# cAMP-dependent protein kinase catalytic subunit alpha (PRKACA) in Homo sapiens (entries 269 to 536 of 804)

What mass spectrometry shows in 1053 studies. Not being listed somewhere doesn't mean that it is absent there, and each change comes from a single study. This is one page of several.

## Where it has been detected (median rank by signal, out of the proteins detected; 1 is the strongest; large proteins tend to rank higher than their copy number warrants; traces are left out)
  A549-ACE2 cells (Homo sapiens with Severe acute respiratory syndrome coronavirus 2) — rank 1700 of 5700 (3 studies, 1700 to 2300)
  SW1990 cells — rank 1900 of 7000 (1 study)
  colorectal cancer organoids — rank 1800 of 6200 (3 studies, 1000 to 3800)
  head and neck squamous cell carcinoma tumor — rank 2200 of 9200 (1 study)
  cardiac fibroblasts — rank 1100 of 2400 (1 study)
  Huh7 cells — rank 1900 of 7200 (11 studies, middle half 1600 to 2900)
  transplanted colon organoids — rank 1600 of 4700 (1 study)
  A-498 cells — rank 2000 of 7400 (1 study)
  A673 cells — rank 1800 of 5900 (2 studies, 1300 to 2200)
  BT-549 cells — rank 1800 of 5900 (4 studies, 780 to 3600)
  induced hepatocytes — rank 1800 of 5900 (1 study)
  kidney organoids — rank 1400 of 3800 (2 studies, 1400 to 1500)
  A549-ACE2 cells (Homo sapiens with Severe acute respiratory syndrome-related coronavirus) — rank 1800 of 5700 (1 study)
  hTERT-BJ-5ta fibroblasts — rank 1100 of 2300 (1 study)
  TEX cells — rank 1900 of 6800 (1 study)
  THP-1 macrophages — rank 1600 of 4800 (6 studies, 1200 to 1800)
  induced neurons — rank 1900 of 6400 (5 studies, 1500 to 3300)
  BT40 cells — rank 1600 of 4600 (1 study)
  THP-1 cells — rank 1800 of 5900 (10 studies, middle half 1600 to 2500)
  MD55A3 cells — rank 2100 of 7700 (1 study)
  SK-MEL-239 cells — rank 1600 of 4700 (1 study)
  UPMD2 cells — rank 1300 of 3200 (1 study)
  glioma stem cells — rank 2000 of 7000 (3 studies, 1700 to 2600)
  intestinal epithelial cell monolayers — rank 1800 of 5500 (1 study)
  HMEC-1 cells — rank 1400 of 3300 (1 study)
  paraganglioma — rank 1400 of 3500 (1 study)
  T47D cells — rank 1500 of 4200 (6 studies, 1000 to 3100)
  HaCaT cells (Homo sapiens with Human alphaherpesvirus 1) — rank 1800 of 5800 (1 study)
  OV231 cells — rank 2000 of 7200 (1 study)
  NLF cells — rank 1400 of 3600 (1 study)
  MM.1S cells — rank 1800 of 5400 (7 studies, 1000 to 3700)
  HEK293T cells (Homo sapiens with Severe acute respiratory syndrome coronavirus 2) — rank 1800 of 5200 (1 study)
  premotor cortex — rank 1500 of 3700 (1 study)
  cartilage chondrocytes — rank 1400 of 3100 (1 study)
  bronchoalveolar lavage fluid — rank 1600 of 4600 (1 study)
  bladder cancer cell lines — rank 1700 of 4900 (1 study)
  pleura — rank 1800 of 5500 (1 study)
  SU-DIPGXIII cells — rank 1200 of 2600 (1 study)
  A549 cells — rank 2000 of 6500 (22 studies, middle half 1700 to 2900)
  A375R cells — rank 1800 of 5600 (1 study)
  Huh7 cells (Homo sapiens with MERS coronavirus) — rank 2000 of 6900 (1 study)
  HFFF2 cells — rank 2000 of 6700 (1 study)
  A549-ACE2 cells — rank 1800 of 5700 (3 studies, 1600 to 2100)
  HepaRG cells — rank 1200 of 2200 (3 studies, 1000 to 1500)
  cerebellum — rank 1500 of 3500 (4 studies, 1000 to 2000)
  MDA-MB-231 cells — rank 1700 of 4900 (28 studies, middle half 1200 to 2400)
  3D bone model — rank 1400 of 3300 (1 study)
  enteroids — rank 2000 of 6300 (1 study)
  bone marrow reticulocytes — rank 1000 of 1700 (1 study)
  glioblastoma stem cells — rank 1400 of 2900 (2 studies, 1000 to 1700)
  iPSC-derived macrophages — rank 1800 of 5300 (3 studies, 840 to 3700)
  substantia nigra — rank 1800 of 5000 (2 studies, 960 to 2600)
  breast tumor — rank 1700 of 4400 (6 studies, 840 to 2300)
  glioblastoma tumor — rank 1400 of 3100 (1 study)
  WaGa cells (Homo sapiens with Merkel cell polyomavirus) — rank 1600 of 4200 (1 study)
  fibroblasts (Homo sapiens with human cytomegalovirus) — rank 2100 of 6600 (1 study)
  keratinocytes — rank 1600 of 4000 (5 studies, 750 to 2500)
  CD4+CCR6+ T cells — rank 1800 of 5000 (1 study)
  retinal pigment epithelium — rank 2100 of 7100 (1 study)
  MEL202 R625G-DEG cells — rank 2300 of 7900 (1 study)
  CD34+ hematopoietic stem/progenitor cells — rank 2100 of 7000 (1 study)
  iPSC-derived retinal pigment epithelium — rank 2200 of 7600 (1 study)
  T24 cells — rank 2200 of 7700 (2 studies, 1500 to 3000)
  gastric cancer cell lines — rank 2200 of 7500 (1 study)
  bone marrow stromal stem cells — rank 1600 of 3700 (1 study)
  kidney — rank 1500 of 3600 (6 studies, 740 to 1900)
  bone marrow mesenchymal stromal cells — rank 1800 of 4800 (2 studies, 1100 to 2500)
  iris — rank 1400 of 2800 (1 study)
  pancreatic duct-like organoids — rank 1900 of 5200 (2 studies, 1500 to 2200)
  SK-OV-3 cells — rank 1600 of 3900 (2 studies, 1300 to 2000)
  hESC-derived organoids — rank 2200 of 7200 (1 study)
  MIA PaCa-2 cells — rank 2000 of 6100 (7 studies, 1600 to 3500)
  glioblastoma cells — rank 1900 of 5400 (4 studies, 1300 to 2700)
  cardiac microtissue — rank 1500 of 3300 (1 study)
  Hs 578T cells — rank 2000 of 5600 (2 studies, 1200 to 2800)
  stratum corneum — rank 1600 of 3500 (1 study)
  hepatocyte spheroids — rank 1500 of 3400 (2 studies, 1200 to 1900)
  DLD-1 cells — rank 1800 of 4600 (7 studies, 1200 to 3700)
  A549 cells (Homo sapiens with Influenza B virus) — rank 1900 of 5300 (1 study)
  monocyte-derived mature dendritic cells (Homo sapiens with Human alphaherpesvirus 2) — rank 1700 of 3900 (1 study)
  jejunal enteroids — rank 2200 of 6700 (1 study)
  fibroblastic foci — rank 1400 of 2700 (1 study)
  KCNR cells — rank 2500 of 8700 (1 study)
  honeycomb cyst airway — rank 1600 of 3500 (1 study)
  sputum — rank 1200 of 1800 (1 study)
  glomerulus — rank 1200 of 1900 (3 studies, 1000 to 2700)
  epidermal keratinocytes — rank 1600 of 3400 (2 studies, 1300 to 1800)
  thyroid — rank 1200 of 1900 (1 study)
  articular chondrocytes — rank 2300 of 7200 (1 study)
  carotid atherosclerotic plaque — rank 1100 of 1600 (1 study)
  seminal vesicle — rank 1200 of 1800 (1 study)
  SK-N-SH cells (Homo sapiens with Severe acute respiratory syndrome coronavirus 2) — rank 1800 of 4600 (1 study)
  Panc 10.05 cells — rank 2000 of 5500 (1 study)
  BxPC-3 cells — rank 1600 of 3400 (2 studies)
  hCMEC/D3 cells — rank 2000 of 5500 (2 studies, 800 to 3200)
  medulloblastoma — rank 2400 of 7700 (2 studies, 2000 to 2800)
  PANC-1 and stellate cell co-culture — rank 1300 of 2200 (1 study)
  A431 cells — rank 2400 of 7900 (3 studies, 2100 to 4000)
  SH-SY5Y cells — rank 2400 of 7500 (12 studies, middle half 2000 to 3100)
  HFF-1 cells (Homo sapiens with Monkeypox virus) — rank 1500 of 3000 (1 study)
  ARPE-19 cells — rank 2200 of 6600 (2 studies, 1400 to 3000)
  PSN1 cells — rank 2600 of 8900 (1 study)
  HFE145 cells — rank 1300 of 2400 (1 study)
  AC16 cells (Homo sapiens with Severe acute respiratory syndrome coronavirus 2) — rank 1800 of 4400 (1 study)
  diffuse intrinsic pontine glioma cells — rank 1700 of 3800 (1 study)
  distal colon — rank 1100 of 1600 (1 study)
  92-1 cells — rank 1500 of 2900 (1 study)
  macrophages — rank 1700 of 3600 (2 studies, 1400 to 1900)
  circulating osteoprogenitor cells — rank 1500 of 2900 (1 study)
  bone marrow mesenchymal progenitor cells — rank 1600 of 3500 (1 study)
  HEK293 Flp-In cells — rank 2600 of 8400 (1 study)
  22Rv1 cells — rank 2000 of 5200 (7 studies, 810 to 3500)
  KM12C cells — rank 2300 of 6800 (1 study)
  conventional CD4+ T cells — rank 1500 of 3000 (1 study)
  SaOS-2 cells — rank 2300 of 7000 (1 study)
  PEO1 cells — rank 2200 of 6300 (1 study)
  colon organoids — rank 2400 of 7500 (1 study)
  iPSC-derived midbrain dopaminergic neurons — rank 2300 of 6800 (2 studies, 2100 to 2600)
  VCaP cells — rank 2400 of 7100 (1 study)
  HPAC cells — rank 2200 of 6100 (1 study)
  cytotrophoblast progenitor cells — rank 1500 of 2900 (1 study)
  pancreas — rank 2200 of 6200 (3 studies, 690 to 3500)
  WPMY-1 cells — rank 1600 of 3100 (1 study)
  BT12 cells — rank 1400 of 2400 (1 study)
  SNU-C5 cells (Homo sapiens with Escherichia coli) — rank 2700 of 9100 (1 study)
  AC16 cells — rank 2300 of 6500 (2 studies, 1500 to 3100)
  lymph node — rank 1300 of 2000 (1 study)
  MAST109 cells — rank 2700 of 8700 (1 study)
  RT-112 cells — rank 1500 of 2600 (1 study)
  LM2 cells — rank 2500 of 7400 (1 study)
  placenta barrier model — rank 2400 of 7000 (1 study)
  tumor interstitial fluid — rank 1400 of 2200 (1 study)
  SK-N-BE(2)-C cells — rank 2000 of 4700 (1 study)
  memory T cells — rank 2200 of 5500 (1 study)
  SNU-C5 cells — rank 2600 of 8000 (1 study)
  HaCaT cells — rank 2700 of 8400 (3 studies, 1600 to 4500)
  small airway — rank 1500 of 2600 (1 study)
  OCI-AML3 cells — rank 1900 of 4300 (3 studies, 1200 to 2900)
  MKL-1 cells (Homo sapiens with Merkel cell polyomavirus) — rank 1800 of 3900 (1 study)
  U937 cells — rank 2300 of 5800 (5 studies, 2200 to 3200)
  SUM159PT cells — rank 2200 of 5500 (3 studies, 2200 to 4100)
  SK-N-BE(2) cells — rank 2400 of 6800 (2 studies, 1100 to 3800)
  CD3+ T cells — rank 1700 of 3100 (1 study)
  patient-derived tumoroids — rank 2400 of 6600 (1 study)
  A549 cells (Homo sapiens with Influenza A virus) — rank 2500 of 7100 (4 studies, 1700 to 5600)
  ovarian clear cell carcinoma cells — rank 2300 of 6100 (1 study)
  urothelial tumoroids — rank 1900 of 3800 (1 study)
  ACH-3P cells — rank 1500 of 2600 (1 study)
  naive B cells — rank 1700 of 3300 (2 studies, 610 to 2800)
  UPMM3 cells — rank 1700 of 3200 (1 study)
  MCF10A cells — rank 2500 of 6800 (6 studies, 1100 to 3400)
  SCC61 cells — rank 1700 of 3300 (1 study)
  neural stem cell spheroids — rank 1600 of 2600 (1 study)
  BEAS-2B cells — rank 2200 of 5100 (2 studies, 1200 to 3200)
  naive T cells — rank 2200 of 5400 (1 study)
  oral squamous cell carcinoma — rank 2100 of 4600 (1 study)
  neural progenitor cells — rank 2500 of 6500 (2 studies, 1500 to 3400)
  tumor — rank 2400 of 6200 (1 study)
  SCC13 cells — rank 2000 of 4400 (1 study)
  esophageal epithelium — rank 1500 of 2500 (1 study)
  regulatory T cells — rank 1700 of 3100 (1 study)
  spleen — rank 1800 of 3200 (1 study)
  exocrine pancreas parenchyma — rank 1500 of 2500 (1 study)
  luminal progenitor cells — rank 2400 of 5800 (1 study)
  tear fluid — rank 1700 of 3100 (3 studies, 1600 to 1900)
  AML blasts — rank 2200 of 5000 (1 study)
  LN-229 cells — rank 1700 of 2900 (1 study)
  Huh7 cells (Homo sapiens with Severe acute respiratory syndrome coronavirus 2) — rank 2400 of 5900 (2 studies, 2000 to 2800)
  RC-K8 cells — rank 2700 of 7800 (1 study)
  neural stem cells — rank 2800 of 8400 (2 studies, 1500 to 4200)
  embryonic stem cells — rank 2600 of 6900 (5 studies, 1700 to 3700)
  acute myeloid leukemia cells — rank 2000 of 4300 (1 study)
  LUHMES cells — rank 2100 of 4700 (2 studies, 1700 to 2500)
  lung adenocarcinoma cells — rank 2600 of 7100 (2 studies, 1600 to 3600)
  N/TERT keratinocytes — rank 2100 of 4700 (1 study)
  2-cell embryo — rank 2400 of 6100 (1 study)
  H1688 cells — rank 1500 of 2200 (1 study)
  tonsil — rank 1900 of 3600 (2 studies, 1100 to 2600)
  low-grade serous ovarian carcinoma cell lines — rank 2300 of 5500 (1 study)
  low-density neutrophils — rank 1800 of 3200 (1 study)
  QBI-293 cells — rank 2600 of 7000 (1 study)
  HCT116 cells — rank 2300 of 5400 (25 studies, middle half 1500 to 3000)
  Huh7 xenograft tumor (Homo sapiens with Mus musculus) — rank 2100 of 4400 (1 study)
  colorectal tumor — rank 2500 of 6100 (3 studies, 1500 to 3600)
  EBC-1 cells — rank 2700 of 7100 (1 study)
  OVCAR-3 cells — rank 3000 of 8700 (2 studies, 2500 to 3500)
  NBL-S cells — rank 2000 of 3900 (1 study)
  activated CD4+ T cells — rank 1900 of 3400 (1 study)
  H441 cells — rank 2800 of 7700 (2 studies, 2500 to 3100)
  olfactory bulb — rank 1700 of 2700 (1 study)
  MCF7 and T47D cells — rank 2800 of 7400 (1 study)
  SW1710 cells — rank 1600 of 2500 (1 study)
  AGS cells — rank 2300 of 5300 (3 studies, 1900 to 3000)
  VL-17A cells — rank 2500 of 6100 (1 study)
  RKO cells — rank 2600 of 6500 (4 studies, 1500 to 2900)
  tumor-associated macrophages — rank 2200 of 4700 (2 studies, 210 to 4200)
  osteosarcoma cells — rank 2700 of 7100 (1 study)
  high-grade glioma — rank 1900 of 3500 (2 studies, 1200 to 2600)
  T2 cells — rank 2200 of 4700 (1 study)
  A549-hACE2 cells — rank 2700 of 6700 (1 study)
  A549-hACE2 cells (Homo sapiens with Severe acute respiratory syndrome coronavirus 2) — rank 2700 of 6700 (1 study)
  mitral valve — rank 1800 of 3000 (1 study)
  HPNE cells — rank 2300 of 4900 (1 study)
  KYSE-270 cells — rank 3000 of 8300 (1 study)
  placenta — rank 1600 of 2500 (1 study)
  JJN-3 cells — rank 3000 of 8400 (1 study)
  liver sinusoidal endothelial cells — rank 2700 of 6800 (1 study)
  Mast97 cells — rank 3100 of 8700 (1 study)
  SK-N-SH cells (Homo sapiens with West Nile virus) — rank 1900 of 3200 (1 study)
  K029A cells — rank 2700 of 6600 (1 study)
  NCI-H1975 cells — rank 2500 of 5500 (2 studies, 1900 to 3000)
  IMR-32 cells — rank 1900 of 3200 (1 study)
  Mono-Mac-6 cells — rank 2600 of 6000 (1 study)
  intestinal organoid monolayers (Homo sapiens with microbial community) — rank 2700 of 6300 (1 study)
  MOLM-13 cells — rank 2900 of 7600 (2 studies, 2400 to 3500)
  SK-N-SH cells (Homo sapiens with Japanese encephalitis virus) — rank 1900 of 3200 (1 study)
  iPS cells — rank 2100 of 3800 (4 studies, 2100 to 5000)
  SU.86.86 cells — rank 3000 of 7900 (1 study)
  lymphoma cell lines — rank 3200 of 9100 (1 study)
  HEL cells — rank 2500 of 5500 (1 study)
  1BR3-hTERT cells — rank 2900 of 7400 (1 study)
  U2OS cells — rank 2800 of 6500 (10 studies, middle half 1800 to 3800)
  pancreatic stellate cells — rank 2200 of 4200 (1 study)
  colorectal adenoma — rank 2500 of 5200 (2 studies, 1800 to 3100)
  colon mucosa — rank 2300 of 4600 (2 studies, 2000 to 2600)
  thymus — rank 1900 of 3100 (1 study)
  SK-N-SH cells — rank 2000 of 3300 (1 study)
  293T cells (Homo sapiens with Severe acute respiratory syndrome coronavirus 2) — rank 3000 of 7600 (1 study)
  HT-1080 cells — rank 2800 of 6600 (4 studies, 1800 to 5400)
  brain microvascular endothelial cells — rank 2400 of 4900 (5 studies, 1900 to 2900)
  melanoma — rank 2700 of 6100 (2 studies, 2500 to 2900)
  synovial membrane — rank 2900 of 7000 (1 study)
  pancreatic tumor epithelium — rank 2000 of 3200 (1 study)
  neuroblastoma cells — rank 2200 of 3800 (1 study)
  UT-7 cells — rank 2700 of 5900 (1 study)
  293T cells — rank 3000 of 7600 (1 study)
  colon submucosa/wall — rank 1900 of 3000 (1 study)
  cultured adipocytes — rank 2700 of 6000 (1 study)
  iPSC-derived neuronal cells — rank 3100 of 7600 (1 study)
  A549 cells (Homo sapiens with Human adenovirus C serotype 5) — rank 2700 of 5600 (1 study)
  induced pluripotent stem cells — rank 3100 of 7500 (12 studies, middle half 2300 to 4200)
  D283 Med cells — rank 3500 of 9600 (1 study)
  Flp-In 293 cells — rank 3100 of 7700 (1 study)
  iPSC-derived astrocytes — rank 2800 of 6100 (2 studies, 1800 to 3900)
  LGG275 astrocytoma cells — rank 2600 of 5300 (1 study)
  OCI cells — rank 1900 of 2900 (1 study)
  CHLA-266 cells — rank 1900 of 2700 (1 study)
  Hep3B2.1-7 cells — rank 3000 of 6600 (1 study)
  hTERT RPE-1 cells — rank 3200 of 7800 (2 studies, 2300 to 4100)
  GAMG cells — rank 3100 of 7000 (2 studies, 1100 to 5000)
  KM12 cells — rank 3000 of 6700 (1 study)
  CD4+ T cells — rank 3200 of 7700 (3 studies, 1200 to 3400)
  foreskin fibroblasts — rank 2000 of 3000 (3 studies, 1100 to 2000)
  urothelial tumor cells — rank 2300 of 3700 (1 study)
  KM12SM cells — rank 3000 of 6700 (1 study)
  adipose tissue mast cells — rank 2000 of 3000 (1 study)
  SeAx cells — rank 2200 of 3500 (1 study)
  MOLT-4 cells — rank 2800 of 5600 (2 studies, 1800 to 3800)
  AsPC-1 cells — rank 3100 of 6700 (1 study)
  cholangiocytes — rank 3300 of 7500 (1 study)
  HT-29 cells — rank 3400 of 8300 (4 studies, 3000 to 5400)
  EA.hy926 cells — rank 3300 of 7900 (2 studies, 1600 to 5100)
  pancreatic stroma — rank 2800 of 5300 (1 study)
  SQ20B cells — rank 2200 of 3200 (1 study)
  RPTEC/TERT1 cells — rank 2400 of 4000 (1 study)
  SET-2 cells — rank 2900 of 5900 (1 study)
  MM6 cells — rank 3000 of 5900 (1 study)
  mammary xenograft tumor (Homo sapiens with Mus musculus) — rank 3500 of 8100 (1 study)